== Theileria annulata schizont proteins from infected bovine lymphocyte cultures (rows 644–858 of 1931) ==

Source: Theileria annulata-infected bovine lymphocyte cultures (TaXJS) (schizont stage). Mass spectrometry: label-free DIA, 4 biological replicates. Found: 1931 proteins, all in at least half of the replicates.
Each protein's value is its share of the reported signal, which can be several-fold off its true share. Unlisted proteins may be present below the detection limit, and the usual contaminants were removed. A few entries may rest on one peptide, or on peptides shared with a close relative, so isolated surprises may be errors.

• TA16820 – Uncharacterized protein: 0.025%
• TAT_000048800 – aspartate carbamoyltransferase: 0.025%
• TAT_000300300 – Splicing factor, putative: 0.025%
• TAT_000184400 – Cargo protein (Transmembrane protein tmp21 homologue), putative: 0.025%
• TAT_000296000 – ATPase MipZ/CobQ/CobB/MinD/ParA nucleotide binding domain/ParA/MinD ATPase like, putative: 0.024%
• TAT_000349800 – Uncharacterized protein: 0.024%
• TA19540 – Dynein light chain: 0.024%
• TA02600 – U1 snRNP protein, putative: 0.024%
• TA19795 – A-kinase anchor protein 7-like phosphoesterase domain-containing protein: 0.024%
• TA17880 – SWI3-like protein, putative: 0.024%
• TAT_000377900 – Nascent polypeptide associated complex (NAC), alpha chain, putative: 0.024%
• TAT_000036800 – P24 family protein, putative: 0.024%
• TA17035 – glutamate--tRNA ligase: 0.024%
• TA06550 – Ribosome biogenesis regulatory protein: 0.024%
• TAT_000018600 – Suppressor of forked protein (Suf), putative: 0.024%
• TAT_000192300 – Nucleolar GTP-binding protein 1: 0.024%
• TA08130 – Replication factor C subunit, putative: 0.024%
• TA19280 – HIT domain-containing protein: 0.024%
• TA16245 – Uncharacterized protein: 0.024%
• TA19345 – RNaseP-like protein with Nifu domain, putative: 0.024%
• TA11950 – Hypothetical P-, Q-rich protein family protein, putative: 0.024%
• TA20025 – Cytochrome c oxidase subunit 2a, putative: 0.024%
• TAT_000060100 – Tash1-like protein, putative: 0.024%
• TA04750 – Threonylcarbamoyl-AMP synthase: 0.024%
• TAT_000262500 – aspartate--tRNA ligase: 0.024%
• TA15975 – Serine/threonine-protein phosphatase: 0.023%
• TAT_000008800 – Uncharacterized protein: 0.023%
• A0A5P8HYW7 – Peptidyl-prolyl cis-trans isomerase: 0.023%
• TAT_000098600 – U6 snRNA-associated Sm-lke protein, putative: 0.023%
• TAT_000164900 – LUC7 N_terminus, putative: 0.023%
• TAT_000047500 – glycine--tRNA ligase: 0.023%
• TAT_000227500 – Global transcription activator, SNF2 family member, putative: 0.023%
• TAT_000219400 – Uncharacterized protein: 0.023%
• TA11120 – Serine/threonine protein kinase, putative: 0.023%
• TAT_000326200 – Proteasome subunit, putative: 0.023%
• TAT_000019800 – histidine--tRNA ligase: 0.023%
• TA15835 – E3 ubiquitin-protein ligase listerin: 0.023%
• TAT_000374900 – Putative rRNA methyltransferase: 0.023%
• TAT_000326500 – RNA recognition motif. (A.k.a. RRM, RBD, or RNP domain)/PWI domain containing protein, putative: 0.023%
• TAT_000189200 – CG8: 0.023%
• Q9N620 – Merozoite-piroplasm surface antigen Tams1: 0.023%
• TA08610 – Prefoldin subunit 4: 0.023%
• TAT_000306000 – Rab-GTPase-TBC domain containing protein, putative: 0.023%
• TAT_000112800 – Phosphatidylglycerophosphate synthase, putative: 0.023%
• TA14260 – KRR1 small subunit processome component: 0.023%
• TA11775 – GYF domain-containing protein: 0.023%
• TAT_000185500 – Nucleoporin FG repeat region containing protein, putative: 0.023%
• TA08515 – TLDc domain-containing protein: 0.023%
• TAT_000311700 – XPG N-terminal domain/XPG I-region/Temperature dependent protein affecting M2 dsRNA replication, putative: 0.023%
• TAT_000100900 – Uncharacterized protein: 0.023%
• TA03315 – Phospholipase, putative: 0.023%
• TA19710 – Uncharacterized protein: 0.023%
• TAT_000210700 – Deoxyhypusine synthase, putative: 0.023%
• TAT_000377800 – Signal recognition particle subunit SRP68: 0.022%
• TA11730 – PHF5-like zinc-finger protein, putative: 0.022%
• TAT_000335400 – Uncharacterized protein: 0.022%
• TAT_000358500 – Casein kinase II, alpha subunit, putative: 0.022%
• TA13145 – Ubiquitin-like modifier-activating enzyme 5: 0.022%
• TA10830 – Acetyltransferase, putative: 0.022%
• TA15925 – Uncharacterized protein: 0.022%
• TA14905 – Eukaryotic peptide chain release factor subunit 1: 0.022%
• TAT_000114800 – Aspartyl aminopeptidase, putative: 0.022%
• TAT_000195100 – Uncharacterized protein: 0.022%
• TA05220 – Glucose-6-phosphate-1-dehydrogenase, putative: 0.022%
• TAT_000078000 – Ribosomal protein L11, putative: 0.022%
• TAT_000333000 – arginine--tRNA ligase: 0.022%
• TAT_000114000 – Snurportin-1: 0.022%
• TA17065 – Myb-like DNA binding protein (CDC5 homologue), putative: 0.022%
• TA14045 – U4/U6 snRNP-associated protein, putative: 0.022%
• TA10805 – Mitochondrial carrier protein: 0.022%
• TAT_000243100 – Splicing factor (PRP8 homologue), putative: 0.022%
• TAT_000095900 – Nuclear cap-binding protein subunit 2: 0.022%
• TAT_000290900 – Signal peptidase complex subunit 2: 0.022%
• TAT_000232700 – DNA-directed RNA polymerase subunit: 0.022%
• TAT_000301600 – Phosphatidate cytidylyltransferase: 0.022%
• TA03555 – PDZ GRASP-type domain-containing protein: 0.022%
• TAT_000120300 – RNA recognition motif. (A.k.a. RRM, RBD, or RNP domain)/RNA recognition motif (A.k.a. RRM, RBD, or RNP domain), putative: 0.022%
• TAT_000275100 – Uncharacterized protein: 0.022%
• TAT_000154100 – Molecular chaperone, putative: 0.022%
• TAT_000203200 – pyruvate kinase: 0.021%
• TA14420 – Cleavage stimulation factor 50 kDa subunit: 0.021%
• TAT_000120100 – Small GTPase (Rab11 homologue), putative: 0.021%
• TA16935 – Nucleolar phosphoprotein (Nopp34 homologue), putative: 0.021%
• TAT_000073100 – Disrupter of silencing (SAS10 homologue), putative: 0.021%
• TAT_000207000 – Replication protein A subunit: 0.021%
• TA06380 – Secreted protein: 0.021%
• TAT_000040700 – Protein LTV1 homolog: 0.021%
• TAT_000186400 – Chaperonin, putative: 0.021%
• TAT_000308600 – Pumilio-family RNA-binding protein, putative: 0.021%
• TA08855 – Uncharacterized protein: 0.021%
• LSM4 – U6 snRNA-associated Sm-like protein LSm4: 0.021%
• TA08230 – Symplekin C-terminal domain-containing protein: 0.021%
• TAV_000212700 – SfiI-subtelomeric related protein family member: 0.021%
• TA03790 – U2 snRNP auxiliary factor, putative: 0.021%
• TA07300 – C3H1-type domain-containing protein: 0.021%
• TA16350 – Replication factor C subunit (RPC2 homologue), putative: 0.021%
• TA21025 – Protein LTV1 homolog: 0.021%
• TA21095 – Actin-related protein, putative: 0.021%
• TAT_000085700 – Protein disulfide isomerase (Thioredoxin), putative: 0.021%
• TA07965 – U4/U6-associated splicing factor, putative: 0.021%
• TA06175 – RNA-binding (SR) protein, putative: 0.021%
• TA13335 – (SNARE-interacting) vesicle transport protein, putative: 0.021%
• TA10175 – Uncharacterized protein: 0.02%
• TA05835 – Phosphatidylinositol 4-kinase, putative: 0.02%
• TA07380 – 26S proteasome (Regulatory) subunit, putative: 0.02%
• TAT_000200100 – Importin-like protein, putative: 0.02%
• TAT_000172000 – LisH, putative: 0.02%
• TAV_000318500 – Bystin, putative: 0.02%
• TAT_000142100 – GAF domain-containing protein: 0.02%
• TAT_000059400 – SERRATE/Ars2 N-terminal domain-containing protein: 0.02%
• TAT_000285700 – Uncharacterized protein: 0.02%
• TA15470 – ELMO domain-containing protein: 0.02%
• TA04345 – Uncharacterized protein: 0.02%
• TAT_000201400 – DNA repair protein rad50, putative: 0.02%
• TA13195 – Uncharacterized protein: 0.02%
• TAT_000180500 – Splicing factor, putative: 0.02%
• TAT_000324100 – Coatomer subunit gamma: 0.02%
• TAT_000368500 – Ubiquitin carboxyl-terminal hydrolase: 0.02%
• TAT_000055000 – DEAD-box family helicase, putative: 0.02%
• TAT_000383200 – Theileria-specific sub-telomeric protein, SVSP family member, putative: 0.02%
• TA12485 – RAP domain-containing protein: 0.02%
• TAT_000090300 – C2H2-type domain-containing protein: 0.02%
• TA14660 – Integral membrane protein: 0.02%
• TA17225 – 26s protease regulatory subunit, putative: 0.02%
• TA04175 – Protein translocation complex subunit (SEC61 gamma chain), putative: 0.02%
• TAT_000057700 – Proteasome subunit alpha type: 0.02%
• TAT_000013800 – Uncharacterized protein: 0.019%
• TAT_000086200 – SNF2-family protein (Chromodomain-helicase-DNA-binding protein 1 homologue), putative: 0.019%
• TA21275 – Ubiquitin carboxyl-terminal hydrolase: 0.019%
• TAT_000349400 – DEAD-box family RNA-dependent helicase, putative: 0.019%
• TAT_000316500 – Importin beta/transportin, putative: 0.019%
• TA21005 – Uncharacterized protein: 0.019%
• TAT_000044000 – Uncharacterized protein: 0.019%
• TA05230 – Cleavage and polyadenylation specificty factor, subunit, putative: 0.019%
• TA09360 – Uncharacterized protein: 0.019%
• TA20520 – Emp24/gp25L/p24 family/GOLD, putative: 0.019%
• TAT_000172600 – Replication factor A-related protein, putative: 0.019%
• TAT_000039800 – Rab-GTPase-TBC domain containing protein, putative: 0.019%
• TAT_000171600 – DNA replication factor CDT1 like, putative: 0.019%
• TA04225 – Uncharacterized protein: 0.019%
• TAT_000215400 – Theileria-specific sub-telomeric protein, SVSP family, putative: 0.019%
• TA16370 – Paraquat-inducible protein A: 0.019%
• TAT_000261500 – Clathrin heavy chain: 0.019%
• TAT_000122700 – Uncharacterized protein: 0.019%
• TA14585 – Tax1-binding protein TRX-like protein, putative: 0.019%
• TAT_000281700 – RNA splicing factor, putative: 0.019%
• TA19085 – Uncharacterized protein: 0.019%
• TA20090 – TashHN: 0.019%
• TAT_000284700 – Uncharacterized protein: 0.019%
• TA18410 – Transcription factor, putative: 0.019%
• TA20015 – Polynucleotide kinase 3-phosphatase-like protein, putative: 0.018%
• TA05710 – Pre-mRNA splicing factor (U5 snRNP-associated), putative: 0.018%
• TAT_000167300 – MINDY deubiquitinase domain-containing protein: 0.018%
• TAT_000033500 – Structural maintenance of chromosomes protein: 0.018%
• TA14800 – Small nuclear ribonucleoprotein Sm D2: 0.018%
• TAT_000282800 – SRP40, C-terminal domain containing protein, putative: 0.018%
• TA10050 – DEAD-box family helicase, putative: 0.018%
• TAT_000253100 – NUC173 domain containing protein, putative: 0.018%
• TAT_000092400 – SANT domain-containing protein: 0.018%
• TA11210 – Uncharacterized protein: 0.018%
• TA02990 – Uncharacterized protein: 0.018%
• TAT_000252900 – RNA polymerase II-binding domain., putative: 0.018%
• TAT_000146600 – Small nuclear ribonucleoprotein G: 0.018%
• TA14975 – 26S proteasome non-ATPase regulatory subunit 12, putative: 0.018%
• TA20910 – Aminopeptidase n, putative: 0.018%
• TAT_000145900 – Uncharacterized protein: 0.018%
• TAT_000042400 – TFIIS helical bundle-like domain containing protein, putative: 0.018%
• TAT_000106000 – CCR4-NOT transcription complex subunit 1: 0.018%
• TA12310 – V-type proton ATPase subunit C: 0.018%
• TA02830 – Uncharacterized protein: 0.018%
• TAT_000119400 – Vesicle transport protein, putative: 0.018%
• TAT_000276300 – Uncharacterized protein: 0.018%
• TAT_000223000 – Thioesterase superfamily, putative: 0.018%
• TA18135 – Nucleoside diphospahte hydrolase, putative: 0.018%
• TA15875 – Proteasome subunit alpha type 1, putative: 0.018%
• TAT_000045400 – MIF4G like, putative: 0.018%
• TAT_000040000 – Gmp reductase, putative: 0.018%
• TAT_000377500 – RAP domain containing protein, putative: 0.018%
• TA11365 – ER lumen protein-retaining receptor: 0.018%
• TAT_000255100 – Uncharacterized protein: 0.018%
• TAT_000243800 – SEP domain containing protein, putative: 0.018%
• TA15545 – Protein phosphatase 2c, putative: 0.018%
• TAT_000348100 – LETM1-like protein, putative: 0.018%
• TA21335 – U-box domain-containing protein: 0.018%
• TA12735 – RNA polymerase 16kd subunit, RPB4-like, putative: 0.018%
• TA09670 – Uncharacterized protein: 0.018%
• TAT_000347400 – Importin-alpha, putative: 0.018%
• TAT_000278600 – Helix-turn-helix DNA-binding domain of SPT6/SH2 domain containing protein, putative: 0.018%
• TAT_000316900 – Lipid-binding/transfer protein, putative: 0.017%
• TAT_000078400 – Nucleoporin protein Ndc1-Nup: 0.017%
• TAT_000104500 – Aconitate hydratase: 0.017%
• TA18375 – Uncharacterized protein: 0.017%
• TAT_000006700 – Conserved Theileria-specific sub-telomeric protein, SVSP family: 0.017%
• TAT_000212500 – SfiI-subtelomeric related protein family member: 0.017%
• TA15035 – Uncharacterized protein: 0.017%
• TAT_000269400 – Coatomer epsilon subunit: 0.017%
• TAT_000147200 – GTPase activator, putative: 0.017%
• TAT_000022100 – Integral membrane protein, putative: 0.017%
• TAT_000290700 – ATP-dependent RNA helicase, putative: 0.017%
• TAT_000020800 – Microprotein domain-containing protein: 0.017%
• TAT_000361100 – Uncharacterized protein: 0.017%
• TAT_000276400 – DnaJ protein, putative: 0.017%
• TAT_000011400 – C2H2-type domain-containing protein: 0.017%
• TA18362 – Ribosome biogenesis protein NSA2 homolog: 0.017%
• TAT_000240100 – SfiI-subtelomeric related protein family member: 0.017%
• TA19310 – Signal recognition particle subunit SRP72: 0.017%
• TA06010 – Signal recognition particle 54 kDa protein: 0.017%
• TA06825 – Ribonucleolar protein, putative: 0.017%
• TA05730 – Ribosomal protein L1p/L10e family: 0.017%
• TAT_000158800 – guanylate kinase: 0.017%
• TA07035 – Sjogrens syndrome/scleroderma autoantigen 1 (Autoantigen p27): 0.017%
• TA05175 – DNA ligase: 0.017%
• TA02765 – Coatamer, beta subunit, putative: 0.017%
• TAT_000008000 – Sortilin-like protein, putative: 0.017%
• TA06135 – K Homology domain-containing protein: 0.017%